RHTO_03075 (Aryl-alcohol dehydrogenase), Rhodotorula toruloides

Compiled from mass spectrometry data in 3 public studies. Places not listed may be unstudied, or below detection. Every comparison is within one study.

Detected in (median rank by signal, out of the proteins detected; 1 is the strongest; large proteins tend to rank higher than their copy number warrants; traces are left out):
cultured cells; #680 of 2800 (3 studies, 320 to 990)

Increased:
xylose vs glucose as sole carbon source, in Rhodotorula toruloides CBS 14 cells grown in batch bioreactor cultures under nitrogen limitation: 3.3-fold (n=3)
adapted strain with 20 mmol/L H2O2 (171 h) vs parental strain without H2O2 (168 h), both in late stationary phase, in Rhodotorula toruloides cells grown on xylose in batch bioreactors: 1.9-fold (n=3)
xylose vs glucose as carbon source, exponential phase, in Rhodotorula toruloides CCT 7815 cells grown in batch bioreactors in chemically defined mineral medium: 16-fold (n=2)

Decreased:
120 h stationary phase vs 48 h exponential phase, in Rhodotorula toruloides cells grown on xylose in batch bioreactors: 2.2-fold (n=3)
168 h late stationary phase vs 48 h exponential phase, in Rhodotorula toruloides cells grown on xylose in batch bioreactors: 2.9-fold (n=3)